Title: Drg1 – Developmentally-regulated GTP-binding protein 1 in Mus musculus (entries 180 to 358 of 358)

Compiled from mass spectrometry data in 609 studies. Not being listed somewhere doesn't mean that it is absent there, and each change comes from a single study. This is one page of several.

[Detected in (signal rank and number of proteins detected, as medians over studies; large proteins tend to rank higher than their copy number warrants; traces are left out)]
• lung: no. 2200 of 6500 (12 studies, middle half 1900 to 3000)
• femur: no. 2100 of 6200 (1 study)
• forebrain: no. 2300 of 7600 (1 study)
• MII oocytes: no. 2000 of 5200 (2 studies)
• calvarial osteoblasts: no. 1900 of 4800 (1 study)
• C2C12 myotubes: no. 1700 of 3700 (4 studies, 1300 to 2000)
• bone marrow monocytes: no. 1700 of 4100 (1 study)
• pancreatic islets: no. 2100 of 5900 (5 studies, 1600 to 3000)
• pancreatic cancer cells: no. 2300 of 7100 (1 study)
• calvaria: no. 1800 of 4600 (1 study)
• splenic CD4+ T cells: no. 1100 of 1700 (1 study)
• cecal submucosal edema: no. 1200 of 2100 (1 study)
• pelvis: no. 2100 of 6100 (1 study)
• spinal cord stem cell cultures: no. 1900 of 4900 (1 study)
• kidney: no. 2100 of 5800 (18 studies, middle half 1600 to 2600)
• blood basophils: no. 1700 of 3700 (1 study)
• alveolar macrophages: no. 1800 of 4000 (1 study)
• cortical thymic epithelial cells: no. 1500 of 2900 (1 study)
• cancer-associated fibroblasts: no. 2100 of 5500 (1 study)
• TtT/GF cells: no. 1300 of 2000 (1 study)
• colon epithelial cells: no. 2000 of 4700 (5 studies, 800 to 2800)
• mesangial cells: no. 1700 of 3500 (1 study)
• cortical neurons: no. 2100 of 5500 (7 studies, 1200 to 2400)
• astrocytes: no. 2400 of 6800 (2 studies, 1600 to 3200)
• MH22a cells: no. 2300 of 6300 (1 study)
• lung tumor: no. 2100 of 5000 (2 studies, 1300 to 2800)
• prefrontal cortex: no. 2300 of 6200 (3 studies, 2100 to 2600)
• induced regulatory T cells: no. 1800 of 3800 (1 study)
• glomerular endothelial cells: no. 1900 of 4000 (1 study)
• mammary xenograft tumor (Homo sapiens with Mus musculus): no. 2700 of 8100 (1 study)
• hepatocytes: no. 1900 of 3900 (5 studies, 780 to 3400)
• nucleus accumbens: no. 2200 of 5400 (1 study)
• MIN6 cells: no. 2200 of 5600 (2 studies, 1500 to 2900)
• midbrain: no. 2100 of 5100 (1 study)
• cardiomyocytes: no. 2300 of 5800 (2 studies, 1800 to 2700)
• prostate: no. 1700 of 3100 (2 studies, 1300 to 2000)
• bone marrow neutrophils: no. 1800 of 3700 (4 studies, 530 to 2300)
• lung neutrophils: no. 2000 of 4200 (1 study)
• reprogrammed hepatocytes: no. 1900 of 3800 (1 study)
• Hoxb8-derived neutrophils: no. 1900 of 3900 (1 study)
• brain endothelial cells: no. 2300 of 5500 (3 studies, 2200 to 3100)
• thalamus: no. 2900 of 8800 (1 study)
• gonadal adipose tissue: no. 2500 of 6400 (1 study)
• γδT17 cells: no. 2400 of 6100 (1 study)
• right atrium: no. 2300 of 5500 (2 studies, 2200 to 2500)
• sciatic nerve: no. 2500 of 6400 (5 studies, 1300 to 3200)
• retina: no. 2100 of 4500 (9 studies, middle half 2000 to 2400)
• primary hepatocytes: no. 2200 of 4900 (2 studies, 1800 to 2700)
• primary neurons: no. 3000 of 9200 (1 study)
• left atrium: no. 2300 of 5300 (2 studies, 2200 to 2400)
• splenic red pulp macrophages: no. 2600 of 6400 (1 study)
• muscle: no. 1900 of 3500 (2 studies, 1600 to 2200)
• corpus callosum: no. 2300 of 5100 (2 studies, 2200 to 2500)
• kidney tubules: no. 2500 of 6100 (2 studies, 2300 to 2800)
• ovary: no. 2700 of 6900 (2 studies)
• intestine: no. 2800 of 7600 (3 studies, 2600 to 3000)
• glomerulus: no. 2300 of 5100 (4 studies, 2000 to 2700)
• thoracic aorta: no. 2900 of 7900 (1 study)
• colon: no. 2200 of 4400 (8 studies, middle half 2100 to 2400)
• visceral adipose tissue: no. 3100 of 8700 (1 study)
• heart left ventricle: no. 2400 of 5000 (3 studies, 1900 to 2500)
• tibialis anterior muscle: no. 1800 of 3000 (1 study)
• soleus muscle: no. 2300 of 4800 (3 studies, 1500 to 2600)
• brain: no. 2600 of 5800 (31 studies, middle half 2200 to 2900)
• oocytes: no. 2100 of 3700 (3 studies, 1000 to 2300)
• skeletal muscle: no. 2100 of 3800 (9 studies, middle half 1700 to 2200)
• nucleus pulposus: no. 2300 of 4300 (1 study)
• left ventricle: no. 2400 of 4800 (5 studies, 1700 to 2500)
• colon (Mus musculus with Citrobacter rodentium): no. 2400 of 4700 (1 study)
• heart: no. 2300 of 4400 (19 studies, middle half 1800 to 2600)
• intestinal crypts: no. 2200 of 4100 (1 study)
• GT1-7 cells: no. 2100 of 3700 (1 study)
• oocytes and preimplantation embryos: no. 1800 of 2600 (1 study)
• striatum: no. 2800 of 6100 (6 studies, 2200 to 3700)
• cortical GFP-negative cells: no. 2200 of 3900 (2 studies, 1800 to 2700)
• liver-recruited macrophages: no. 2400 of 4600 (1 study)
• cecum: no. 2300 of 4200 (1 study)
• cerebral cortex: no. 2900 of 6600 (9 studies, middle half 2400 to 3200)
• hippocampal CA pyramidal cell layer: no. 2200 of 3800 (1 study)
• alveolar type 2 cells: no. 2200 of 3700 (1 study)
• brown adipose tissue: no. 2800 of 6000 (5 studies, 2000 to 3400)
• hippocampus: no. 2700 of 5300 (21 studies, middle half 2400 to 2800)
• right ventricle: no. 2600 of 4900 (3 studies, 2400 to 2600)
• gastrocnemius muscle: no. 2200 of 3800 (4 studies, 1800 to 2300)
• liver sinusoidal endothelial cells: no. 3000 of 6500 (1 study)
• aorta: no. 2400 of 4200 (2 studies, 2200 to 2600)
• frontal cortex: no. 2700 of 5400 (2 studies, 2700 to 2800)
• cerebellum: no. 2900 of 6000 (7 studies, 1600 to 3900)
• small intestine epithelium: no. 2400 of 4200 (2 studies, 2300 to 2600)
• bone marrow-derived dendritic cells: no. 2100 of 3200 (1 study)
• subcutaneous adipose tissue: no. 3500 of 8700 (1 study)
• liver endothelial cells: no. 2400 of 4100 (1 study)
• gonadal white adipocytes: no. 3300 of 7600 (1 study)
• intestinal epithelial cells: no. 3200 of 7300 (1 study)
• mast cells: no. 3100 of 6600 (1 study)
• cortico-hippocampal neurons: no. 2400 of 3800 (1 study)
• subcutaneous white adipose tissue: no. 3100 of 6100 (3 studies, 2500 to 4200)
• hippocampal graft (Homo sapiens with Mus musculus): no. 3600 of 7600 (1 study)
• dentate gyrus granule cell layer: no. 2500 of 3700 (1 study)
• epididymal white adipose tissue: no. 3100 of 5500 (4 studies, 2400 to 4400)
• adipose tissue: no. 3500 of 6500 (1 study)
• cortex: no. 2900 of 4200 (1 study)
• hypothalamus: no. 3700 of 6700 (4 studies, 3200 to 4200)

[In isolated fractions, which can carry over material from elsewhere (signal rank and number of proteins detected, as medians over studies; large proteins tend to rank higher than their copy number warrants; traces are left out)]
• embryonic fibroblasts, chromatin gradient fraction 4: no. 230 of 1900 (1 study)
• J774 macrophages, light membranes: no. 380 of 3100 (1 study)
• skeletal muscle, soluble fraction: no. 480 of 3100 (1 study)
• C2C12 cells, cytoplasm: no. 760 of 6900 (1 study)
• bone marrow, cytoplasm: no. 820 of 7300 (1 study)
• heart left ventricle, soluble fraction: no. 740 of 5500 (1 study)
• iKras PDAC cells, RNA-bound proteins (OOPS interface): no. 520 of 2600 (1 study)
• embryonic stem cells, nucleus: no. 810 of 5400 (2 studies, 500 to 1100)
• inferior colliculus, synaptosome-enriched P2 fraction: no. 770 of 4700 (1 study)
• embryonic stem cells, cytosol: no. 710 of 3300 (1 study)
• heart, decellularized extracellular matrix: no. 680 of 2600 (1 study)
• hepatic stellate cells, cytosol: no. 760 of 3100 (1 study)
• embryonic stem cells, nuclear extract: no. 740 of 2700 (1 study)
• small intestinal epithelial cells, cytosol: no. 1000 of 4900 (1 study)
• frontal cortex, synaptosomes: no. 820 of 3000 (1 study)
• stem cells, chromatin: no. 1100 of 4300 (1 study)
• liver, cytoplasm: no. 1500 of 6600 (1 study)
• mesothelial cells, cytosol: no. 1200 of 4200 (1 study)
• brain microvessels, microvascular fragments: no. 1900 of 9100 (1 study)
• cortical neuron soma, soma: no. 1600 of 5800 (1 study)
• liver, nuclear extract: no. 1900 of 6500 (1 study)
• cerebral cortex, cytosol: no. 2400 of 8200 (1 study)
• bone marrow, membranes: no. 2600 of 8900 (1 study)

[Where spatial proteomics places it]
• 60s ribosomal subunit: E14TG2a cells
• 60S ribosome: E14TG2a cells

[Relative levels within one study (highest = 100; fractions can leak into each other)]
• liver 100, kidney 47, brain 39
• thymus 100, spleen 85
• blastocyst 100, morula 82, 8-cell embryo 58, 4-cell embryo 37, down to MII oocytes 25
• spleen 100, bone marrow 93, stomach 87, small intestine 86, down to heart 28
• fractions of neural stem cells: cytosol 100, whole 56, nucleus 28
• fractions of 4T1 cells: 2800 g pellet 100, large extracellular vesicles 99, blebbisomes 67, small extracellular vesicles 58, down to motile vesicles 17

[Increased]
• 8-cell embryo vs 4-cell embryo, in mouse oocytes and preimplantation embryos: 1.6× (n=3)
• LPS + IL-4 stimulation vs naive, in primary B cells from mouse lymph nodes, activated in culture: 1.7× (n=3)
• activated vs naive, in primary B cells from mouse lymph nodes: 2.1× (n=3)
• LPS and IL-4 (24 h) vs naive, in CD19+ B cells sorted from lymph nodes of adult C57BL/6 mice: 1.6× (n=3)
• anti-CD40 + IL-4 (40 h) vs naive, in B cells purified from lymph nodes of adult C57BL/6 mice: 1.5× (n=3)
• anti-IgM (40 h) vs naive, in B cells purified from lymph nodes of adult C57BL/6 mice: 1.9× (n=3)
• anti-IgM + anti-CD40 (40 h) vs naive, in B cells purified from lymph nodes of adult C57BL/6 mice: 2× (n=3)
• anti-IgM + anti-CD40 + IL-4 (40 h) vs naive, in B cells purified from lymph nodes of adult C57BL/6 mice: 2× (n=3)
• anti-IgM + IL-4 (40 h) vs naive, in B cells purified from lymph nodes of adult C57BL/6 mice: 1.8× (n=3)
• blastocyst vs full-grown oocyte, in blastocysts from C57BL/6J female x PWK/PhJ male mice, cultured in vitro from 8-cell embryos vs full-grown oocytes of C57BL/6J female mice: 2.2× (n=2)
• C. rodentium-attached vs non-attached cells, wild-type infection at 6 dpi, in EpCAM+ colonic epithelial cells sorted from distal colon of C57BL/6 mice: 1.4× (n=3)
• epiblast-like cells (48 h differentiation) vs naive embryonic stem cells, both wild type, in epiblast-like cells differentiated for 48 h from mouse J1 embryonic stem cells vs naive mouse J1 embryonic stem cells cultured in 2i/LIF: 1.5× (n=3)
• DEN-induced tumor vs saline-treated liver, in mitochondria isolated from liver of adult C3H/HeJ mice: 1.6× (n=8)
• DEN-induced tumor vs nontumor tissue of DEN-treated mice, in mitochondria isolated from liver of adult C3H/HeJ mice: 1.7× (n=9)
• low arginine vs normal arginine medium, both with DMSO, in mouse MBEC4 brain microvascular endothelial cells: 1.7× (n=3)
• low arginine vs normal arginine medium, both with GCN2iB, in mouse MBEC4 brain microvascular endothelial cells: 1.6× (n=3)
• 4F mini-oocytes (day 21) vs in vivo fully grown oocytes, in oocyte-like cells (mini-oocytes) induced in culture from mouse embryonic stem cells vs fully grown oocytes collected from ovaries of mice: 2.1× (n=3)
• 24 h activation with anti-CD3/CD28 vs resting, young mice, in naive CD4+ T cells purified from spleens of mice: 2.4× (n=3)
• activated (CD11a-positive) vs control (CD11a-negative) CD4+ T cells, in wild-type mice, in flow-sorted splenic CD4+ T cells from Plasmodium chabaudi-infected mice at day 6 of infection: 1.5× (n=3)
• activated (CD11a-positive) vs control (CD11a-negative) CD4+ T cells, in P2rx7 knockout mice, in flow-sorted splenic CD4+ T cells from Plasmodium chabaudi-infected mice at day 6 of infection: 1.5× (n=3)

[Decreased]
• 4 weeks vs 1 week of age, in brain of C57BL/6J mice: 1.8× (n=9)
• day 4 neutrophils vs day 0 progenitors, control cells, in neutrophils differentiated from mouse Hoxb8 cells for 4 days vs mouse Hoxb8 cell-derived progenitors, before differentiation: 2.3× (n=3)
• postnatal day 30 vs postnatal day 1, wild type, in whole lenses of postnatal day 30 C57BL/6J mice vs whole lenses of postnatal day 1 C57BL/6J mice: 1.4× (n=3)
• E17 vs E15.5, in polysome fraction from neocortex of CD-1 mice: 4.6× (n=3)
• postnatal day 15 vs day 10, in oocytes isolated from mouse ovaries: 1.7× (n=6)
• Ube2h conditional knockout (Vav1-Cre) vs wild type, in sorted blood reticulocytes of mice: 1.3× (n=3)

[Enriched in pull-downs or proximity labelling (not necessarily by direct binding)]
• FLAG-MTFP1 pull-down vs wild type control pull-down, in anti-FLAG pull-downs from hearts of adult mice: quantified only in FLAG-MTFP1 (n=4)
• BMAL1 pull-down vs IgG control, with benzonase, in benzonase-treated chromatin immunoprecipitates from formaldehyde-crosslinked liver of C57BL/6N mice: 2× (n=4)
• double-stranded ISD vs single-stranded ISD DNA, in nucleic acid affinity pull-downs from lysates of mouse RAW 264.7 macrophages: quantified only in dsISD DNA (n=4)
• RNA:ISD hybrid vs single-stranded ISD DNA, in nucleic acid affinity pull-downs from lysates of mouse RAW 264.7 macrophages: quantified only in RNA:DNA hybrid (n=4)

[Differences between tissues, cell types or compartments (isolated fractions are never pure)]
• MoVes vs small EVs, in extracellular vesicles from mouse 4T1 breast cancer cells: 3× lower (n=3)
• MoVes vs large EVs, in extracellular vesicles from mouse 4T1 breast cancer cells: 6.4× lower (n=3)
• dorsal spinal cord vs dorsal root ganglia, in Mus musculus: 1.6× lower (n=6)
• kidney vs liver, ZT4, in Mus musculus nuclear extract: 2× lower (n=3)
• kidney vs liver, ZT7, in Mus musculus nuclear extract: 2.8× lower (n=3)
• liver vs brain, in Mus musculus: 2.6× higher (n=2)
• liver vs brain, in Mus musculus: 1.7× higher (n=2)
• lung vs liver, ZT7, in Mus musculus nuclear extract: 3.1× lower (n=3)
• nucleus vs whole cell input, in mouse neural stem cells: 2× lower (n=4)
• nucleus vs cytosol, in mouse neural stem cells: 3.6× lower (n=4)
• outer nuclear layer vs photoreceptor segments, in control mice, in Mus musculus: 2.2× lower (n=6)
• epithelial cell-enriched fraction vs whole jejunum tissue, in Mus musculus: 2.3× lower (n=9)
• TIS vs parental cell lysate, in Mus musculus T-cell blasts: 3.3× lower (n=3)
• exosomes vs parental cell lysate, in Mus musculus T-cell blasts: 1.8× lower (n=3)

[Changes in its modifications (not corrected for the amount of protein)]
• Y335 phosphotyrosine (P32233): Fgfr2 lacking exon 18 vs full-length Fgfr2, in mouse NMuMG mammary epithelial cells stably expressing the indicated construct: 3.3× higher (n=3)